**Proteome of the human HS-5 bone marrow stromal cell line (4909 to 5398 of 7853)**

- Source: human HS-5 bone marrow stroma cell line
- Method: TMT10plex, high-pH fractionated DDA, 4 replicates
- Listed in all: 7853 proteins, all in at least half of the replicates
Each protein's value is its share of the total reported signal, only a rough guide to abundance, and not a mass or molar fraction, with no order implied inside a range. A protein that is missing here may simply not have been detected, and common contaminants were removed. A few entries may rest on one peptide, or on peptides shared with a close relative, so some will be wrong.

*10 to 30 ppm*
symbol	protein
ABCB8	Mitochondrial potassium channel ATP-binding subunit
ABHD15	Protein ABHD15
ACAD10	Acyl-CoA dehydrogenase family member 10
ACTR8	Actin-related protein 8
ADCY3	Adenylate cyclase type 3
ADPGK	ADP-dependent glucokinase
AFF4	AF4/FMR2 family member 4
AFTPH	Aftiphilin
AGGF1	Angiogenic factor with G patch and FHA domains 1
AGO3	Protein argonaute-3
AKAP10	A-kinase anchor protein 10, mitochondrial
ALG13	Putative bifunctional UDP-N-acetylglucosamine transferase and deubiquitinase ALG13
ALG14	UDP-N-acetylglucosamine transferase subunit ALG14
ALKBH3	Alpha-ketoglutarate-dependent dioxygenase alkB homolog 3
AMPD3	AMP deaminase 3
AMPH	Amphiphysin
ANKIB1	Ankyrin repeat and IBR domain-containing protein 1
ANKRD12	Ankyrin repeat domain-containing protein 12
ANKRD54	Ankyrin repeat domain-containing protein 54
ANKS1A	Ankyrin repeat and SAM domain-containing protein 1A
AP4M1	AP-4 complex subunit mu-1
AP5Z1	AP-5 complex subunit zeta-1
APBA3	Amyloid-beta A4 precursor protein-binding family A member 3
APH1A	Gamma-secretase subunit APH-1A
ARHGEF28	Rho guanine nucleotide exchange factor 28
ARL2	ADP-ribosylation factor-like protein 2
ARL2BP	ADP-ribosylation factor-like protein 2-binding protein
ARL8A	ADP-ribosylation factor-like protein 8A
ARRB1	Beta-arrestin-1
ART4	NAD(P)(+)--arginine ADP-ribosyltransferase
AS3MT	Arsenite methyltransferase
ASDURF	ASNSD1 upstream open reading frame protein
ATG13	Autophagy-related protein 13
ATG14	Beclin 1-associated autophagy-related key regulator
ATP12A	Potassium-transporting ATPase alpha chain 2
ATP2C2	Calcium-transporting ATPase
B3GALT6	Beta-1,3-galactosyltransferase 6
B4GALNT1	Beta-1,4 N-acetylgalactosaminyltransferase 1
B4GAT1	Beta-1,4-glucuronyltransferase 1
BAG1	BAG family molecular chaperone regulator 1
BAP1	Ubiquitin carboxyl-terminal hydrolase
BAZ2B	Bromodomain adjacent to zinc finger domain protein 2B
BCL2L1	Bcl-2-like protein 1
BET1	BET1 homolog
BET1L	BET1-like protein
BLM	RecQ-like DNA helicase BLM
BLTP2	Bridge-like lipid transfer protein family member 2
BPGM	Bisphosphoglycerate mutase
BRAT1	Integrator complex assembly factor BRAT1
BRD7	Bromodomain-containing protein 7
BRI3BP	BRI3-binding protein
BRIP1	Fanconi anemia group J protein
BRMS1L	Breast cancer metastasis-suppressor 1-like protein
BTBD2	BTB/POZ domain-containing protein 2
BUB1	Mitotic checkpoint serine/threonine-protein kinase BUB1
BUD13	BUD13 homolog
C11orf54	Ester hydrolase C11orf54
C12orf57	Protein C10
C18ORF8	Regulator of MON1-CCZ1
C19orf47	Uncharacterized protein C19orf47
C1ORF167	Chromosome 1 open reading frame 167
C2orf49	Ashwin
C3orf38	Uncharacterized protein C3orf38
C6orf120	UPF0669 protein C6orf120
CABIN1	Calcineurin-binding protein cabin-1
CADM1	Cell adhesion molecule 1
CASC3	Protein CASC3
CASKIN2	Caskin-2
CCBE1	Collagen and calcium-binding EGF domain-containing protein 1
CCDC186	Coiled-coil domain-containing protein 186
CCM2	Cerebral cavernous malformations 2 protein
CCNA2	Cyclin-A2
CCNB2	G2/mitotic-specific cyclin-B2
CCND3	G1/S-specific cyclin-D3
CCNYL1	Cyclin-Y-like protein 1
CD248	Endosialin
CD99	CD99 antigen
CDKN2AIPNL	CDKN2AIP N-terminal-like protein
CENPH	Centromere protein H
CEP112	Centrosomal protein of 112 kDa
CEP152	Centrosomal protein of 152 kDa
CEP85	Centrosomal protein of 85 kDa
CERS5	Ceramide synthase 5
CES1P1	Putative inactive carboxylesterase 4
CHCHD4	Mitochondrial intermembrane space import and assembly protein 40
CHFR	E3 ubiquitin-protein ligase CHFR
CHLSN	Protein cholesin
CHST14	Carbohydrate sulfotransferase 14
CIR1	Corepressor interacting with RBPJ 1
CLOCK	Circadian locomoter output cycles protein kaput
CLSPN	Claspin
CMTR2	Cap-specific mRNA (nucleoside-2'-O-)-methyltransferase 2
CNOT7	CCR4-NOT transcription complex subunit 7
CNOT9	CCR4-NOT transcription complex subunit 9
CNTN3	Contactin-3
COMMD7	COMM domain-containing protein 7
COPS7B	COP9 signalosome complex subunit 7b
CPA4	Carboxypeptidase A4
CPEB4	CPEB4 protein
CST3	Cystatin-C
CTDNEP1	CTD nuclear envelope phosphatase 1
CUEDC2	CUE domain-containing protein 2
CYB5R2	NADH-cytochrome b5 reductase 2
CYP4Z1	Cytochrome P450 4Z1
DAB2IP	Disabled homolog 2-interacting protein
DAP	Death-associated protein 1
DCAKD	Dephospho-CoA kinase domain-containing protein
DCUN1D5	DCN1-like protein 5
DDHD2	Triacylglycerol hydrolase DDHD2
DDX59	Probable ATP-dependent RNA helicase DDX59
DHCR7	7-dehydrocholesterol reductase
DHPS	Deoxyhypusine synthase
DHTKD1	2-oxoadipate dehydrogenase complex component E1
DHX35	Probable ATP-dependent RNA helicase DHX35
DHX40	Probable ATP-dependent RNA helicase DHX40
DIPK2A	Divergent protein kinase domain 2A
DIS3L	DIS3-like exonuclease 1
DMAP1	DNA methyltransferase 1-associated protein 1
DNAJB6	DnaJ homolog subfamily B member 6
DNAJC1	DnaJ homolog subfamily C member 1
DOP1B	Protein DOP1B
DPH6	Diphthine--ammonia ligase
DPM3	Dolichol-phosphate mannosyltransferase subunit 3
DPP4	Dipeptidyl peptidase 4
DPP8	Dipeptidyl peptidase 8
DPY19L3	Protein C-mannosyl-transferase DPY19L3
DPY30	Protein dpy-30 homolog
DR1	Protein Dr1
DROSHA	Ribonuclease 3
DSN1	Kinetochore-associated protein DSN1 homolog
DUSP12	Dual specificity protein phosphatase 12
DVL2	Segment polarity protein dishevelled homolog DVL-2
DYNC1I1	Cytoplasmic dynein 1 intermediate chain 1
DYNLT1	Dynein light chain Tctex-type 1
E2F4	Transcription factor E2F4
EEF1AKMT1	EEF1A lysine methyltransferase 1
EHD3	EH domain-containing protein 3
EIF5A2	Eukaryotic translation initiation factor 5A-2
EME1	Crossover junction endonuclease EME1
ENPP2	Ectonucleotide pyrophosphatase/phosphodiesterase family member 2
ENSA	Alpha-endosulfine
EP300	Histone acetyltransferase p300
ERBB2	Receptor tyrosine-protein kinase erbB-2
ERF	ETS domain-containing transcription factor ERF
ETNK1	Ethanolamine kinase 1
EVI5L	EVI5-like protein
EXD2	Exonuclease 3'-5' domain-containing protein 2
EXOC3L4	Exocyst complex component 3-like protein 4
EXOSC2	Exosome complex component RRP4
FAM175A	BRCA1-A complex subunit Abraxas
FAM210B	Protein FAM210B, mitochondrial
FAM46A	Family with sequence similarity 46, member A, isoform CRA_a
FAM65B	Protein FAM65B
FAM73A	Mitoguardin-1
FAT3	Protocadherin Fat 3
FBXL20	F-box and leucine-rich repeat protein 20, isoform CRA_a
FBXL8	F-box/LRR-repeat protein 8
FBXO11	F-box only protein 11
FBXO7	F-box only protein 7
FKBP14	Peptidyl-prolyl cis-trans isomerase FKBP14
FOSL1	Fos-related antigen 1
FRMD8	FERM domain-containing protein 8
FST	Follistatin
FTSJ1	tRNA (cytidine(32)/guanosine(34)-2'-O)-methyltransferase
GAA	Lysosomal alpha-glucosidase
GALC	Galactocerebrosidase
GARRE1	Granule associated Rac and RHOG effector protein 1
GFER	FAD-linked sulfhydryl oxidase ALR
GGT7	Glutathione hydrolase 7
GID8	Glucose-induced degradation protein 8 homolog
GINS3	DNA replication complex GINS protein PSF3
GINS4	DNA replication complex GINS protein SLD5
GLRX5	Glutaredoxin-related protein 5, mitochondrial
GNG2	Guanine nucleotide-binding protein subunit gamma
GPAM	Glycerol-3-phosphate acyltransferase 1, mitochondrial
GPRIN1	G protein-regulated inducer of neurite outgrowth 1
GSTCD	Glutathione S-transferase C-terminal domain-containing protein
GTF2H4	General transcription factor IIH subunit 4
GZF1	GDNF-inducible zinc finger protein 1
H0YIV9	Glutamyl-tRNA(Gln) amidotransferase subunit C, mitochondrial
H3-7	Histone H3-7
H3BN98	40S ribosomal protein S15a
H7C0C1	ATP synthase peripheral stalk subunit OSCP, mitochondrial
HCFC2	Host cell factor 2
HDAC4	Histone deacetylase 4
HELZ	Probable helicase with zinc finger domain
HSPA12A	Heat shock 70 kDa protein 12A
HYI	Putative hydroxypyruvate isomerase
IBTK	Inhibitor of Bruton tyrosine kinase
IFT122	Intraflagellar transport protein 122 homolog
IFT70A	Intraflagellar transport protein 70A
IMP3	U3 small nucleolar ribonucleoprotein protein IMP3
INO80	DNA helicase INO80
INPP5A	Inositol polyphosphate-5-phosphatase A
INPP5B	Type II inositol 1,4,5-trisphosphate 5-phosphatase
INPP5K	Inositol polyphosphate 5-phosphatase K
INTS12	Integrator complex subunit 12
IP6K1	Inositol hexakisphosphate kinase 1
IQGAP2	Ras GTPase-activating-like protein IQGAP2
IRAK1	Interleukin-1 receptor-associated kinase 1
IRF9	Interferon regulatory factor 9
ISCA1	Iron-sulfur cluster assembly 1 homolog, mitochondrial
ITPR1	Inositol 1,4,5-trisphosphate-gated calcium channel ITPR1
KAT6B	Histone acetyltransferase KAT6B
KATNA1	Katanin p60 ATPase-containing subunit A1
KDM1B	Lysine-specific histone demethylase 1B
KEAP1	Kelch-like ECH-associated protein 1
KIF5A	Kinesin heavy chain isoform 5A
KLHL11	Kelch-like protein 11
KLHL26	Kelch-like protein 26
KMT2C	Histone-lysine N-methyltransferase 2C
KNOP1	Lysine-rich nucleolar protein 1
LAGE3	EKC/KEOPS complex subunit LAGE3
LAMTOR4	Ragulator complex protein LAMTOR4
LARP6	La-related protein 6
LAYN	Layilin
LIN54	Protein lin-54 homolog
LMBRD2	G-protein coupled receptor-associated protein LMBRD2
LPGAT1	Acyl-CoA:lysophosphatidylglycerol acyltransferase 1
LRRC42	Leucine-rich repeat-containing protein 42
LRRC8E	Volume-regulated anion channel subunit LRRC8E
LSM3	U6 snRNA-associated Sm-like protein LSm3
LSM7	U6 snRNA-associated Sm-like protein LSm7
MAML2	Mastermind-like protein 2
MANBA	Beta-mannosidase
MAP1LC3A	Microtubule-associated protein 1 light chain 3 alpha
MAPK8	Mitogen-activated protein kinase 8
MAPKAP1	Target of rapamycin complex 2 subunit MAPKAP1
MAST4	Microtubule-associated serine/threonine-protein kinase 4
MBLAC2	Acyl-coenzyme A thioesterase MBLAC2
MDFIC	MyoD family inhibitor domain-containing protein
ME3	NADP-dependent malic enzyme, mitochondrial
MEAF6	Chromatin modification-related protein MEAF6
MED18	Mediator of RNA polymerase II transcription subunit 18
MED24	Mediator of RNA polymerase II transcription subunit 24
MED6	Mediator of RNA polymerase II transcription subunit 6
METTL9	Methyltransferase-like protein 9
MFSD10	Major facilitator superfamily domain-containing protein 10
MFSD11	UNC93-like protein MFSD11
MFSD5	Molybdate-anion transporter
MLLT1	Protein ENL
MMADHC	Methylmalonic aciduria and homocystinuria type D protein, mitochondrial
MOXD1	DBH-like monooxygenase protein 1
MPPE1	Metallophosphoesterase 1
MRPL10	Large ribosomal subunit protein uL10m
MRPL41	Large ribosomal subunit protein mL41
MRPL50	Large ribosomal subunit protein mL50
MRPS16	Small ribosomal subunit protein bS16m
MTMR10	Myotubularin-related protein 10
MTRF1L	Peptide chain release factor 1-like, mitochondrial
MYD88	Myeloid differentiation primary response protein MyD88
MYO19	Unconventional myosin-XIX
N4BP1	NEDD4-binding protein 1
NAA30	N-alpha-acetyltransferase 30
NABP2	SOSS complex subunit B1
NAGA	Alpha-N-acetylgalactosaminidase
NAT1	Arylamine N-acetyltransferase 1
NAT14	Probable N-acetyltransferase 14
NCOA3	Nuclear receptor coactivator 3
NCS1	Neuronal calcium sensor 1
NDE1	Nuclear distribution protein nudE homolog 1
NDST1	Bifunctional heparan sulfate N-deacetylase/N-sulfotransferase 1
NDUFA3	NADH dehydrogenase [ubiquinone] 1 alpha subcomplex subunit 3
NDUFC1	NADH dehydrogenase [ubiquinone] 1 subunit C1, mitochondrial
NEMP1	Nuclear envelope integral membrane protein 1
NF1	Neurofibromin
NIPSNAP3A	Protein NipSnap homolog 3A
NKIRAS1	NF-kappa-B inhibitor-interacting Ras-like protein 1
NOCT	Nocturnin
NOL12	Nucleolar protein 12
NOTCH3	Neurogenic locus notch homolog protein 3
NPHP3	Nephrocystin-3
NR2C2AP	Nuclear receptor 2C2-associated protein
NSL1	Kinetochore-associated protein NSL1 homolog
NSMCE1	Non-structural maintenance of chromosomes element 1 homolog
NSUN6	tRNA (cytosine(72)-C(5))-methyltransferase NSUN6
NUDT16	U8 snoRNA-decapping enzyme
NUDT16L1	Tudor-interacting repair regulator protein
NUMBL	Numb-like protein
NXT2	NTF2-related export protein 2
OARD1	O-acetyl-ADP-ribose deacetylase 1
OGFOD3	2-oxoglutarate and iron-dependent oxygenase domain-containing protein 3
OPHN1	Oligophrenin-1
OSBPL2	Oxysterol-binding protein-related protein 2
OSCP1	Protein OSCP1
OTUD7B	OTU domain-containing protein 7B
OXNAD1	Oxidoreductase NAD-binding domain-containing protein 1
PACC1	Proton-activated chloride channel
PAGE1	P antigen family member 1
PANX1	Pannexin-1
PCBD1	Pterin-4-alpha-carbinolamine dehydratase
PCTP	Phosphatidylcholine transfer protein
PDGFRA	Platelet-derived growth factor receptor alpha
PDPN	Podoplanin
PDRG1	p53 and DNA damage-regulated protein 1
PDZD11	PDZ domain-containing protein 11
PFDN6	Prefoldin subunit 6
PGAP4	GPI-N-acetylgalactosamine transferase PGAP4
PHRF1	PHD and RING finger domain-containing protein 1
PID1	PTB-containing, cubilin and LRP1-interacting protein
PIGU	GPI-anchor transamidase component PIGU
PIH1D1	PIH1 domain-containing protein 1
PIK3CA	Phosphatidylinositol 4,5-bisphosphate 3-kinase catalytic subunit alpha isoform
PIK3CD	Phosphatidylinositol 4,5-bisphosphate 3-kinase catalytic subunit delta isoform
PIP4P1	Type 1 phosphatidylinositol 4,5-bisphosphate 4-phosphatase
PITPNM1	Membrane-associated phosphatidylinositol transfer protein 1
PKP4	Plakophilin-4
PLCB1	Phosphoinositide phospholipase C
PLEKHF2	Pleckstrin homology domain-containing family F member 2
PLS1	Plastin-1
PLSCR1	Phospholipid scramblase 1
PLXDC2	Plexin domain-containing protein 2
PM20D2	Xaa-Arg dipeptidase
PMS2	Mismatch repair endonuclease PMS2
PNKD	Probable thioesterase PNKD
POC1B-GALNT4	Polypeptide N-acetylgalactosaminyltransferase
POGK	Pogo transposable element with KRAB domain
POLB	DNA polymerase beta
POLE	DNA polymerase epsilon catalytic subunit A
POLR2D	DNA-directed RNA polymerase II subunit RPB4
POLR3D	DNA-directed RNA polymerase III subunit RPC4
PPIE	Peptidyl-prolyl cis-trans isomerase
PPP1R9B	Neurabin-2
PPP2R5A	Serine/threonine-protein phosphatase 2A 56 kDa regulatory subunit alpha isoform
PPP2R5E	Serine/threonine-protein phosphatase 2A 56 kDa regulatory subunit epsilon isoform
PRKD2	Serine/threonine-protein kinase D2
PRKRA	Interferon-inducible double-stranded RNA-dependent protein kinase activator A
PRPH	Peripherin
PTBP2	Polypyrimidine tract-binding protein 2
PTDSS1	Phosphatidylserine synthase 1
PTRHD1	Putative peptidyl-tRNA hydrolase PTRHD1
PTS	6-pyruvoyl tetrahydrobiopterin synthase
PYCRL	Pyrroline-5-carboxylate reductase
PYM1	Partner of Y14 and mago
QPCTL	Glutaminyl-peptide cyclotransferase-like protein
RAB6C	Ras-related protein Rab-6C
RAD17	Cell cycle checkpoint protein RAD17
RAD51	DNA repair protein RAD51 homolog 1
RAD51AP1	RAD51-associated protein 1
RANBP10	Ran-binding protein 10
RANGRF	Ran guanine nucleotide release factor
RAPH1	Ras association (RalGDS/AF-6) and pleckstrin homology domains 1, isoform CRA_b
RBBP9	Serine hydrolase RBBP9
RBM15B	Putative RNA-binding protein 15B
RECK	Reversion-inducing cysteine-rich protein with Kazal motifs
REEP4	Receptor expression-enhancing protein
RETREG2	Reticulophagy regulator 2
RFT1	Protein RFT1 homolog
RGMB	RGM domain family member B
RIC8B	Synembryn-B
RIMOC1	RAB7A-interacting MON1-CCZ1 complex subunit 1
RING1	E3 ubiquitin-protein ligase RING1
RNASEH2C	Ribonuclease H2 subunit C
RNF14	E3 ubiquitin-protein ligase RNF14
RNF2	E3 ubiquitin-protein ligase RING2
RORA	Nuclear receptor ROR-alpha
RPAP2	Putative RNA polymerase II subunit B1 CTD phosphatase RPAP2
RPGRIP1L	Protein fantom
RPP14	Ribonuclease P protein subunit p14
RPS6KB1	Ribosomal protein S6 kinase beta-1
RPS6KB2	Ribosomal protein S6 kinase beta-2
RUNX1	Runt-related transcription factor 1
RWDD2B	RWD domain-containing protein 2B
RXRB	Retinoic acid receptor RXR-beta
SAP130	Histone deacetylase complex subunit SAP130
SCLT1	Sodium channel and clathrin linker 1
SCYL3	Protein-associating with the carboxyl-terminal domain of ezrin
SDC2	Syndecan
SEC11C	Signal peptidase complex catalytic subunit SEC11
SEC14L2	SEC14-like protein 2
SERPINB7	Serpin B7
SERPINE2	Glia-derived nexin
SETD1A	Histone-lysine N-methyltransferase SETD1A
SFT2D2	Vesicle transport protein SFT2B
SHANK3	SH3 and multiple ankyrin repeat domains protein 3
SHARPIN	Sharpin
SIDT2	SID1 transmembrane family member 2
SIN3B	Paired amphipathic helix protein Sin3b
SIRT3	NAD-dependent protein deacetylase sirtuin-3, mitochondrial
SKP2	S-phase kinase-associated protein 2
SLC16A7	Monocarboxylate transporter 2
SLC25A19	Mitochondrial thiamine pyrophosphate carrier
SLC25A51	Mitochondrial nicotinamide adenine dinucleotide transporter SLC25A51
SLC2A13	Proton myo-inositol cotransporter
SLC33A1	Acetyl-coenzyme A transporter 1
SLC35A1	CMP-sialic acid transporter
SLC38A1	Sodium-coupled neutral amino acid transporter 1
SLC38A2	Sodium-coupled neutral amino acid symporter 2
SLC39A6	Zinc transporter ZIP6
SLC44A1	Choline transporter-like protein 1
SLC52A2	Solute carrier family 52, riboflavin transporter, member 2
SLC7A5	Large neutral amino acids transporter small subunit 1
SLC9A7	Sodium/hydrogen exchanger
SMCR8	Guanine nucleotide exchange protein SMCR8
SMPD1	Sphingomyelin phosphodiesterase
SNCA	Alpha-synuclein
SNX14	Sorting nexin-14
SOWAHC	Ankyrin repeat domain-containing protein SOWAHC
SPC24	Kinetochore protein Spc24
SPNS1	Protein spinster homolog 1
SPOUT1	28S rRNA (uridine-N(3))-methyltransferase
SPRYD7	SPRY domain-containing protein 7
SSU72	RNA polymerase II subunit A C-terminal domain phosphatase SSU72
ST7	Suppression of tumorigenicity 7, isoform CRA_d
STEEP1	STING ER exit protein
STK17A	Serine/threonine-protein kinase 17A
STK17B	Serine/threonine-protein kinase 17B
STX17	Syntaxin-17
SUDS3	Sin3 histone deacetylase corepressor complex component SDS3
SURF2	Surfeit locus protein 2
SUZ12	Polycomb protein SUZ12
SZRD1	SUZ RNA-binding domain-containing
TAF1	Transcription initiation factor TFIID subunit 1
TAMM41	Phosphatidate cytidylyltransferase, mitochondrial
TBC1D22A	TBC1 domain family member 22A
TBC1D9	TBC1 domain family member 9
TCHP	Trichoplein keratin filament-binding protein
TEX2	Testis-expressed sequence 2 protein
TFCP2	Alpha-globin transcription factor CP2
THY1	Thy-1 membrane glycoprotein
TIMM23	Mitochondrial import inner membrane translocase subunit Tim23
TIMM9	Mitochondrial import inner membrane translocase subunit Tim9
TIMP1	Metalloproteinase inhibitor 1
TLE1	Transducin-like enhancer protein 1
TLE3	Transducin-like enhancer protein 3
TMCC1	Transmembrane and coiled-coil domains protein 1
TMEM11	Transmembrane protein 11, mitochondrial
TMEM128	Transmembrane protein 128
TMEM131	Transmembrane protein 131
TMEM167B	Protein kish-B
TMEM35B	Transmembrane protein 35B
TMEM41B	Transmembrane protein 41B
TMEM63A	Mechanosensitive cation channel TMEM63A
TMEM68	DGAT1/2-independent enzyme synthesizing storage lipids
TMEM9B	Transmembrane protein 9B
TMUB1	Transmembrane and ubiquitin-like domain-containing protein 1
TOM1L2	TOM1-like protein 2
TOP3A	DNA topoisomerase 3-alpha
TOR4A	Torsin-4A
TRAF6	TNF receptor-associated factor 6
TRAPPC2L	Trafficking protein particle complex subunit 2-like protein
TRAPPC9	Trafficking protein particle complex subunit 9
TRIM27	Zinc finger protein RFP
TRMT13	tRNA:m(4)X modification enzyme TRM13 homolog
TRMT2A	tRNA (uracil-5-)-methyltransferase homolog A
TRMT61B	tRNA (adenine(58)-N(1))-methyltransferase, mitochondrial
TRPS1	Zinc finger transcription factor Trps1
TSC22D1	TSC22 domain family protein 1
TSC22D2	TSC22 domain family protein 2
TSC22D4	TSC22 domain family protein 4
TSPAN3	Tetraspanin-3
TSR2	Pre-rRNA-processing protein TSR2 homolog
TTC19	Tetratricopeptide repeat protein 19, mitochondrial
TTC21B	Tetratricopeptide repeat protein 21B
TTC3	E3 ubiquitin-protein ligase TTC3
TUBGCP4	Gamma-tubulin complex component 4
TUBGCP5	Gamma-tubulin complex component
TULP3	Tubby-like protein
UBE2C	Ubiquitin-conjugating enzyme E2 C
UBE2F	Protein UBE2F-SCLY
UBE2G1	Ubiquitin-conjugating enzyme E2 G1
UBE2J1	Ubiquitin-conjugating enzyme E2 J1
UBE2L6	Ubiquitin/ISG15-conjugating enzyme E2 L6
UBE2V1	Ubiquitin-conjugating enzyme E2 variant 1
UBIAD1	UbiA prenyltransferase domain-containing protein 1
UBL7	Ubiquitin-like protein 7
UIMC1	BRCA1-A complex subunit RAP80
UNC119B	Protein unc-119 homolog B
UQCC1	Ubiquinol-cytochrome c reductase complex assembly factor 1
UQCRH	Cytochrome b-c1 complex subunit 6, mitochondrial
USP22	Ubiquitin carboxyl-terminal hydrolase 22
USP27X	Ubiquitin carboxyl-terminal hydrolase 27
VIPAS39	Spermatogenesis-defective protein 39 homolog
VPS54	Vacuolar protein sorting-associated protein 54
VPS72	Vacuolar protein sorting-associated protein 72 homolog
WAC	WW domain-containing adapter protein with coiled-coil
WDCP	WD repeat and coiled-coil-containing protein
WDFY3	WD repeat and FYVE domain-containing protein 3
WDR19	WD repeat-containing protein 19
WDR73	Integrator complex assembly factor WDR73
XPNPEP3	Xaa-Pro aminopeptidase 3
XPR1	Solute carrier family 53 member 1
XXYLT1	Xyloside xylosyltransferase 1
YIF1B	Protein YIF1B
ZFYVE19	Abscission/NoCut checkpoint regulator
ZKSCAN1	Zinc finger protein with KRAB and SCAN domains 1
ZNF106	Zinc finger protein 106
ZNF277	Zinc finger protein 277
ZNF593	Zinc finger protein 593
ZYG11B	Protein zyg-11 homolog B